**Protein content of mouse liver by standard shotgun proteomics (1 to 232 of 1394)**

Livers from three mice were homogenised in a urea/thiourea buffer and the extracts were pooled. The pooled protein was digested with trypsin in solution and the peptides were analysed directly by liquid chromatography–tandem mass spectrometry. This conventional bottom-up analysis served as the comparison for a workflow that first separates intact proteins on two-dimensional gels.

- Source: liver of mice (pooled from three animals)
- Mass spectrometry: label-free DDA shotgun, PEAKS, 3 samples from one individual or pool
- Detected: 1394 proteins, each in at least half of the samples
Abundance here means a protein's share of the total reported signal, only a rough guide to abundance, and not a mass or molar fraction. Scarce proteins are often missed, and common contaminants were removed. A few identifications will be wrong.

gene	accession	protein	share (ppm)	found in
Hba-a1	Q91VB8	Alpha globin 1	49000	3/3
Cps1	Q8C196	Carbamoyl-phosphate synthase [ammonia], mitochondrial	49000	3/3
Hba	P01942	Hemoglobin subunit alpha	27000	3/3
Ca3	P16015	Carbonic anhydrase 3	24000	3/3
Cat	P24270	Catalase	19000	3/3
Adh1	P00329	Alcohol dehydrogenase 1	17000	3/3
Ass1	P16460	Argininosuccinate synthase	16000	3/3
Uox	P25688	Uricase	13000	3/3
Gapdh	P16858	Glyceraldehyde-3-phosphate dehydrogenase	11000	3/3
Acaa2	Q8BWT1	3-ketoacyl-CoA thiolase, mitochondrial	11000	3/3
Arg1	Q61176	Arginase-1	11000	3/3
Sod1	P08228	Superoxide dismutase [Cu-Zn]	11000	3/3
Aldh1l1	Q8R0Y6	Cytosolic 10-formyltetrahydrofolate dehydrogenase	11000	3/3
Aldob	Q91Y97	Fructose-bisphosphate aldolase B	10000	3/3
Glud1	P26443	Glutamate dehydrogenase 1, mitochondrial	10000	3/3
Hbb-bs	A8DUK4	Beta-globin	9800	3/3
Bhmt	O35490	Betaine--homocysteine S-methyltransferase 1	9400	3/3
Atp5f1b	P56480	ATP synthase F(1) complex catalytic subunit beta, mitochondrial	9300	3/3
Fasn	P19096	Fatty acid synthase	8800	3/3
Alb	P07724	Albumin	8400	3/3
P4hb	P09103	Protein disulfide-isomerase	7600	3/3
Hmgcs2	P54869	Hydroxymethylglutaryl-CoA synthase, mitochondrial	7200	3/3
Sardh	Q99LB7	Sarcosine dehydrogenase, mitochondrial	6500	3/3
Ahcy	P50247	Adenosylhomocysteinase	6300	3/3
Atp5f1a	Q03265	ATP synthase F(1) complex subunit alpha, mitochondrial	6000	3/3
Akr1c6	P70694	Estradiol 17 beta-dehydrogenase 5	5900	3/3
Dbi	P31786	Acyl-CoA-binding protein	5800	3/3
Hbb-b1	P02088	Hemoglobin subunit beta-1	5500	3/3
Fabp1	P12710	Fatty acid-binding protein, liver	5200	3/3
Got2	P05202	Aspartate aminotransferase, mitochondrial	5200	3/3
Hpd	P49429	4-hydroxyphenylpyruvate dioxygenase	5100	3/3
Calr	P14211	Calreticulin	5100	3/3
Pcx	G5E8R3	Pyruvate carboxylase	5000	3/3
Rgn	Q64374	Regucalcin	5000	3/3
Acat1	Q8QZT1	Acetyl-CoA acetyltransferase, mitochondrial	5000	3/3
Gsta3	P30115	Glutathione S-transferase A3	4900	3/3
Actb	P60710	Actin, cytoplasmic 1	4800	3/3
Prdx1	P35700	Peroxiredoxin-1	4700	3/3
Pc	Q05920	Pyruvate carboxylase, mitochondrial	4700	3/3
Gstm1	P10649	Glutathione S-transferase Mu 1	4700	3/3
Hspa5	P20029	Endoplasmic reticulum chaperone BiP	4700	3/3
Aldh2	P47738	Aldehyde dehydrogenase, mitochondrial	4500	3/3
Fbp1	Q9QXD6	Fructose-1,6-bisphosphatase 1	4400	3/3
Eno1	P17182	Alpha-enolase	4200	3/3
Hspa8	P63017	Heat shock cognate 71 kDa protein	4100	3/3
Sord	Q64442	Sorbitol dehydrogenase	4000	3/3
Cyb5a	P56395	Cytochrome b5	3900	3/3
Aldh1a1	P24549	Aldehyde dehydrogenase 1A1	3800	3/3
Fah	P35505	Fumarylacetoacetase	3800	3/3
Mat1a	Q91X83	S-adenosylmethionine synthase isoform type-1	3700	3/3
Ces1d	Q8VCT4	Carboxylesterase 1D	3600	3/3
Dmgdh	Q9DBT9	Dimethylglycine dehydrogenase, mitochondrial	3600	3/3
Me1	P06801	NADP-dependent malic enzyme	3500	3/3
Aldh6a1	Q9EQ20	Methylmalonate-semialdehyde/malonate-semialdehyde dehydrogenase [acylating], mitochondrial	3400	3/3
Hsp90ab1	P11499	Heat shock protein HSP 90-beta	3400	3/3
Ftl1	Q9CPX4	Ferritin	3300	3/3
Gstp1	P19157	Glutathione S-transferase P 1	3200	3/3
Sod2	P09671	Superoxide dismutase [Mn], mitochondrial	3200	3/3
Pygl	Q9ET01	Glycogen phosphorylase, liver form	3200	3/3
Hsp90b1	P08113	Endoplasmin	3200	3/3
Mdh1	A0A5F8MPN8	Malate dehydrogenase	3100	3/3
Gnmt	Q9QXF8	Glycine N-methyltransferase	3000	3/3
Gstp2	P46425	Glutathione S-transferase P 2	3000	3/3
Otc	P11725	Ornithine transcarbamylase, mitochondrial	3000	3/3
Acaa1b	Q8VCH0	3-ketoacyl-CoA thiolase B, peroxisomal	2900	3/3
Ehhadh	Q9DBM2	Peroxisomal bifunctional enzyme	2800	3/3
Pdia3	P27773	Protein disulfide-isomerase A3	2700	3/3
Mgst1	E9QJW0	Microsomal glutathione S-transferase 1	2700	3/3
Asl	Q91YI0	Argininosuccinate lyase	2700	3/3
Hadhb	Q99JY0	Trifunctional enzyme subunit beta, mitochondrial	2600	3/3
Krt8	P11679	Keratin, type II cytoskeletal 8	2600	3/3
Ephx2	P34914	Bifunctional epoxide hydrolase 2	2600	3/3
Prdx6	Q6GT24	Peroxiredoxin-6	2600	3/3
Cyb5r3	Q9DCN2	NADH-cytochrome b5 reductase 3	2500	3/3
Pgk1	P09411	Phosphoglycerate kinase 1	2500	3/3
Hspd1	P63038	60 kDa heat shock protein, mitochondrial	2400	3/3
Aldh4a1	Q8CHT0	Delta-1-pyrroline-5-carboxylate dehydrogenase, mitochondrial	2400	3/3
Pah	P16331	Phenylalanine-4-hydroxylase	2400	3/3
Sult1a1	E9QNL5	Sulfotransferase	2300	3/3
Idh1	O88844	Isocitrate dehydrogenase [NADP] cytoplasmic	2300	3/3
Cox6a1	P43024	Cytochrome c oxidase subunit 6A1, mitochondrial	2300	3/3
Krt18	P05784	Keratin, type I cytoskeletal 18	2300	3/3
Hadha	Q8BMS1	Trifunctional enzyme subunit alpha, mitochondrial	2200	3/3
Cyp2d26	A0A0R4IZY2	Cytochrome P450	2200	3/3
Tf	Q921I1	Serotransferrin	2200	3/3
Ldha	P06151	L-lactate dehydrogenase A chain	2100	3/3
Hgd	Q05BJ1	Homogentisate 1,2-dioxygenase	2100	3/3
Hal	P35492	Histidine ammonia-lyase	2100	3/3
Sdha	Q8K2B3	Succinate dehydrogenase [ubiquinone] flavoprotein subunit, mitochondrial	2100	3/3
Atp5pd	Q9DCX2	ATP synthase peripheral stalk subunit d, mitochondrial	2100	3/3
Pklr	E9Q509	Pyruvate kinase	2100	3/3
Inmt	P40936	Indolethylamine N-methyltransferase	2000	3/3
Tkt	P40142	Transketolase	2000	3/3
Hacl1	Q9QXE0	2-hydroxyacyl-CoA lyase 1	2000	3/3
Agl	F8VPN4	Glycogen debranching enzyme	2000	3/3
Eef2	P58252	Elongation factor 2	2000	3/3
Aco2	Q99KI0	Aconitate hydratase, mitochondrial	1900	3/3
Scp2	P32020	Sterol carrier protein 2	1900	3/3
Acsl1	D3Z041	Long-chain-fatty-acid--CoA ligase	1900	3/3
Eef1a1	P10126	Elongation factor 1-alpha 1	1900	3/3
Glul	P15105	Glutamine synthetase	1900	3/3
Hsd17b4	P51660	Peroxisomal multifunctional enzyme type 2	1900	3/3
Mthfd1	Q922D8	C-1-tetrahydrofolate synthase, cytoplasmic	1900	3/3
Etfb	Q9DCW4	Electron transfer flavoprotein subunit beta	1800	3/3
Dglucy	Q8BH86	D-glutamate cyclase, mitochondrial	1800	3/3
Decr1	Q9CQ62	2,4-dienoyl-CoA reductase [(3E)-enoyl-CoA-producing], mitochondrial	1800	3/3
Etfbl	A0A0N4SVE0	Electron transfer flavoprotein subunit beta	1800	3/3
Ugt2b5	Q8K169	UDP-glucuronosyltransferase	1700	3/3
Ugt2b17	P17717	UDP-glucuronosyltransferase 2B17	1700	3/3
Acadl	A0A0R4J083	Long-chain specific acyl-CoA dehydrogenase, mitochondrial	1700	3/3
Gstz1	A0A1Y7VNC1	maleylacetoacetate isomerase	1700	3/3
Acly	Q3V117	ATP-citrate synthase	1700	3/3
Myh9	Q8VDD5	Myosin-9	1700	3/3
Hadh	Q61425	Hydroxyacyl-coenzyme A dehydrogenase, mitochondrial	1600	3/3
Tst	P52196	Thiosulfate sulfurtransferase	1600	3/3
H4c1	P62806	Histone H4	1600	3/3
Ak2	Q9WTP6	Adenylate kinase 2, mitochondrial	1600	3/3
Ephx1	Q9D379	Epoxide hydrolase 1	1600	3/3
Gcdh	A0A0A0MQ68	Glutaryl-CoA dehydrogenase, mitochondrial	1600	3/3
Ces1f	Q91WU0	Carboxylesterase 1F	1600	3/3
Mdh2	P08249	Malate dehydrogenase, mitochondrial	1600	3/3
Abcd3	P55096	ATP-binding cassette sub-family D member 3	1600	3/3
Hspa9	P38647	Stress-70 protein, mitochondrial	1500	3/3
Bdh1	Q80XN0	D-beta-hydroxybutyrate dehydrogenase, mitochondrial	1500	3/3
Hbb-b2	P02089	Hemoglobin subunit beta-2	1500	3/3
Akr1d1	Q8VCX1	Aldo-keto reductase family 1 member D1	1500	3/3
Cyp2e1	Q05421	Cytochrome P450 2E1	1500	3/3
Aadac	Q99PG0	Arylacetamide deacetylase	1500	3/3
Pcbd1	P61458	Pterin-4-alpha-carbinolamine dehydratase	1500	3/3
Acsm1	Q91VA0	Acyl-coenzyme A synthetase ACSM1, mitochondrial	1400	3/3
Lmna	P48678	Prelamin-A/C	1400	3/3
Cox4i1	P19783	Cytochrome c oxidase subunit 4 isoform 1, mitochondrial	1400	3/3
Cltc	Q68FD5	Clathrin heavy chain 1	1400	3/3
Lap3	Q9CPY7	Cytosol aminopeptidase	1400	3/3
Dpys	Q9EQF5	Dihydropyrimidinase	1400	3/3
Adk	P55264	Adenosine kinase	1300	3/3
Fth1	P09528	Ferritin heavy chain	1300	3/3
Aco1	P28271	Cytoplasmic aconitate hydratase	1300	3/3
Pgm1	Q9D0F9	Phosphoglucomutase-1	1300	3/3
Gpx1	P11352	Glutathione peroxidase 1	1300	3/3
Ppia	P17742	Peptidyl-prolyl cis-trans isomerase A	1300	3/3
Glo1	Q9CPU0	Lactoylglutathione lyase	1300	3/3
Cox5a	P12787	Cytochrome c oxidase subunit 5A, mitochondrial	1300	3/3
Gpi	P06745	Glucose-6-phosphate isomerase	1300	3/3
Tkfc	Q3UTZ4	Triokinase/FMN cyclase	1300	3/3
Por	P37040	NADPH--cytochrome P450 reductase	1300	3/3
Tpi1	P17751	Triosephosphate isomerase	1300	3/3
Aldh3a2	B1ATI0	Aldehyde dehydrogenase	1300	3/3
Ppa1	Q9D819	Inorganic pyrophosphatase	1300	3/3
Slc25a5	P51881	ADP/ATP translocase 2	1300	3/3
Acsf2	Q8VCW8	Medium-chain acyl-CoA ligase ACSF2, mitochondrial	1300	3/3
Acads	Q07417	Short-chain specific acyl-CoA dehydrogenase, mitochondrial	1300	3/3
Sec14l2	Q99J08	SEC14-like protein 2	1300	3/3
Cth	Q8VCN5	Cystathionine gamma-lyase	1200	3/3
Aldh1b1	Q9CZS1	Aldehyde dehydrogenase X, mitochondrial	1200	3/3
Atp5pb	Q9CQQ7	ATP synthase peripheral stalk subunit b, mitochondrial	1200	3/3
Actbl2	Q8BFZ3	Beta-actin-like protein 2	1200	3/3
Oat	P29758	Ornithine aminotransferase, mitochondrial	1200	3/3
Echs1	Q8BH95	Enoyl-CoA hydratase, mitochondrial	1200	3/3
Ces1	Q8VCC2	Liver carboxylesterase 1	1200	3/3
Esd	Q9R0P3	S-formylglutathione hydrolase	1200	3/3
Uqcrc2	Q9DB77	Cytochrome b-c1 complex subunit 2, mitochondrial	1200	3/3
Snd1	Q78PY7	Staphylococcal nuclease domain-containing protein 1	1200	3/3
Acadvl	P50544	Very long-chain specific acyl-CoA dehydrogenase, mitochondrial	1200	3/3
Fmo5	P97872	Flavin-containing monooxygenase 5	1200	3/3
Actn4	P57780	Alpha-actinin-4	1200	3/3
Gm4952	Q5FW57	Glycine N-acyltransferase-like protein	1100	3/3
Hmgb1	P63158	High mobility group protein B1	1100	3/3
Hsp90aa1	P07901	Heat shock protein HSP 90-alpha	1100	3/3
Gstt3	Q99L20	Glutathione S-transferase theta-3	1100	3/3
Gbe1	Q9D6Y9	1,4-alpha-glucan-branching enzyme	1100	3/3
Bphl	Q8R164	Serine hydrolase BPHL	1100	3/3
Acta2	P62737	Actin, aortic smooth muscle	1100	3/3
Acox1	Q9R0H0	Peroxisomal acyl-coenzyme A oxidase 1	1100	3/3
Trf	F7BAE9	Transferrin	1100	3/3
Qdpr	Q8BVI4	Dihydropteridine reductase	1100	3/3
Etfa	Q99LC5	Electron transfer flavoprotein subunit alpha, mitochondrial	1100	3/3
Nme2	Q01768	Nucleoside diphosphate kinase B	1100	3/3
Hint1	P70349	Adenosine 5'-monophosphoramidase HINT1	1100	3/3
Amdhd1	Q9DBA8	Probable imidazolonepropionase	1100	3/3
Aspdh	Q9DCQ2	Aspartate dehydrogenase domain-containing protein	1100	3/3
Ppib	P24369	Peptidyl-prolyl cis-trans isomerase B	1100	3/3
Maob	Q8BW75	Amine oxidase [flavin-containing] B	1100	3/3
Cyb5b	Q9CQX2	Cytochrome b5 type B	1100	3/3
Suox	Q8R086	Sulfite oxidase, mitochondrial	1100	3/3
Adh5	P28474	Alcohol dehydrogenase class-3	1100	3/3
Ddt	O35215	D-dopachrome decarboxylase	1100	3/3
Atp5f1c	A2AKU9	ATP synthase subunit gamma	1100	3/3
Idh2	P54071	Isocitrate dehydrogenase [NADP], mitochondrial	1000	3/3
Actg2	P63268	Actin, gamma-enteric smooth muscle	1000	3/3
Shmt1	P50431	Serine hydroxymethyltransferase, cytosolic	1000	3/3
Hspa2	P17156	Heat shock-related 70 kDa protein 2	1000	3/3
Ywhae	P62259	14-3-3 protein epsilon	1000	3/3
Calm3	P0DP28	Calmodulin-3	1000	3/3
Khk	A0A0J9YU79	Ketohexokinase	1000	3/3
Cpt2	P52825	Carnitine O-palmitoyltransferase 2, mitochondrial	1000	3/3
Etfdh	Q921G7	Electron transfer flavoprotein-ubiquinone oxidoreductase, mitochondrial	1000	3/3
Acsl5	Q8JZR0	Long-chain-fatty-acid--CoA ligase 5	990	3/3
Chdh	Q8BJ64	Choline dehydrogenase, mitochondrial	990	3/3
Vcp	Q01853	Transitional endoplasmic reticulum ATPase	990	3/3
Gatd3	Q9D172	Glutamine amidotransferase-like class 1 domain-containing protein 3, mitochondrial	980	3/3
Nipsnap1	O55125	Protein NipSnap homolog 1	980	3/3
Abat	P61922	4-aminobutyrate aminotransferase, mitochondrial	970	3/3
Baat	Q91X34	Bile acid-CoA:amino acid N-acyltransferase	950	3/3
Got1	P05201	Aspartate aminotransferase, cytoplasmic	950	3/3
Gstt1	Q64471	Glutathione S-transferase theta-1	930	3/3
Dld	O08749	Dihydrolipoyl dehydrogenase, mitochondrial	920	3/3
Pdia4	A0A0R4J0Z1	Protein disulfide-isomerase A4	920	3/3
Blvrb	Q923D2	Flavin reductase (NADPH)	910	3/3
Cyc1	Q9D0M3	Cytochrome c1, heme protein, mitochondrial	900	3/3
Abhd14b	Q8VCR7	Putative protein-lysine deacylase ABHD14B	900	3/3
Acadm	P45952	Medium-chain specific acyl-CoA dehydrogenase, mitochondrial	890	3/3
Ugt1a1	Q63886	UDP-glucuronosyltransferase 1A1	880	3/3
Cox6c	Q9CPQ1	Cytochrome c oxidase subunit 6C	880	3/3
Hnrnpa2b1	O88569	Heterogeneous nuclear ribonucleoproteins A2/B1	880	3/3
Ugp2	Q91ZJ5	UTP--glucose-1-phosphate uridylyltransferase	880	3/3
Uroc1	Q3UEL5	Urocanate hydratase	870	3/3
Ctsb	P10605	Cathepsin B	870	3/3
Uqcrfs1	Q9CR68	Cytochrome b-c1 complex subunit Rieske, mitochondrial	870	3/3
Hnrnpa3	Q8BG05	Heterogeneous nuclear ribonucleoprotein A3	870	3/3
Aldh7a1	Q9DBF1	Alpha-aminoadipic semialdehyde dehydrogenase	860	3/3
Papss2	O88428	Bifunctional 3'-phosphoadenosine 5'-phosphosulfate synthase 2	850	3/3
Rps7	P62082	Small ribosomal subunit protein eS7	840	3/3
Rpn1	Q91YQ5	Dolichyl-diphosphooligosaccharide--protein glycosyltransferase subunit 1	840	3/3
Adh7	Q64437	All-trans-retinol dehydrogenase [NAD(+)] ADH7	830	2/3
Hist2h2aa1	Q6GSS7	Histone H2A type 2-A	830	3/3
Uqcrc1	Q9CZ13	Cytochrome b-c1 complex subunit 1, mitochondrial	830	3/3
Uqcrb	Q9D855	Cytochrome b-c1 complex subunit 7	820	3/3
Pgam1	Q9DBJ1	Phosphoglycerate mutase 1	820	3/3
H2bc7	P10853	Histone H2B type 1-F/J/L	810	3/3
Pgrmc1	O55022	Membrane-associated progesterone receptor component 1	810	3/3
Cbs	Q91WT9	Cystathionine beta-synthase	800	3/3

Urea cycle enzymes (carbamoyl-phosphate synthase 1, argininosuccinate synthase, arginase-1), catalase, carbonic anhydrase 3 and alcohol dehydrogenase 1 rank near the top, as expected for hepatocyte-rich tissue. Haemoglobin chains are also prominent, which reflects blood left in the tissue despite washing. The extract was pooled from three animals, so repeated measurements describe one preparation and not variation between mice.